SAOUHSC_02093 UPF0435 protein SAOUHSC_02093, Staphylococcus aureus [Q2FX13]

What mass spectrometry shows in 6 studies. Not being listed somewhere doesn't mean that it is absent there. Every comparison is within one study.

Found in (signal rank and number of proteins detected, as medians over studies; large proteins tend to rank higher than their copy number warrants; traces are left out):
- cultured cells | no. 610 of 1600 (4 studies, 490 to 660)

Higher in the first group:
- Staphylococcus aureus NCTC8325 cultures in Mueller-Hinton broth | stationary phase vs exponential phase | 2.6x (n=4)
- Staphylococcus aureus USA300 JE2 strains grown in Mueller-Hinton broth | monensin-resistant mutant 2 vs susceptible parent strain | 1.4x (n=2)

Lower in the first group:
- ciprofloxacin-sensitive Staphylococcus aureus (strain NCTC 8325 background) | A549 cell infection environment vs TSB medium | 2.7x (n=3)